Chlorocebus sabaeus SLC4A4 – Anion exchange protein

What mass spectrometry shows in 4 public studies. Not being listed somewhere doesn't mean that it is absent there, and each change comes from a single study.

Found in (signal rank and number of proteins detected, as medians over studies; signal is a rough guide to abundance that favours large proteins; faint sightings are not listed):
* Vero E6 cells (Chlorocebus sabaeus with Severe acute respiratory syndrome coronavirus 2)	no. 1400 of 4400 (3 studies, 1100 to 3200)
* Vero E6 cells	no. 2400 of 5100 (2 studies, 1500 to 3400)
* COS-7 cells	no. 4200 of 7900 (1 study)